**TTN – titin, Equus caballus**

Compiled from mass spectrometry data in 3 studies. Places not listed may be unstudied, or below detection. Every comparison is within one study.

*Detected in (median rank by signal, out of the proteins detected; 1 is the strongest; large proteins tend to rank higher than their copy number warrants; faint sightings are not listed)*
right ventricle	no. 5 of 4600 (1 study)
right atrium	no. 220 of 3900 (2 studies, 7 to 430)
left ventricle	no. 220 of 3600 (2 studies, 6 to 420)
left atrium	no. 390 of 3100 (3 studies, 7 to 390)